Cavia porcellus ARFGEF1, SEC7 domain-containing protein

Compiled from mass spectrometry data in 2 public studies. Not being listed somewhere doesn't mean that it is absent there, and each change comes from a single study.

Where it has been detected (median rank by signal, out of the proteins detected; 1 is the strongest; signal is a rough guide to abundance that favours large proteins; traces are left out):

* retina: rank 660 of 6600 (1 study)
* choroid: rank 1900 of 6700 (1 study)
* sclera: rank 3900 of 6100 (1 study)

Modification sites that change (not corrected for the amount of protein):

* S1019 phosphorylation (XP_003479989.1): left ventricle free wall of guinea pig hearts | aortic constriction plus isoproterenol heart failure vs sham control | 2.3x higher (n=4)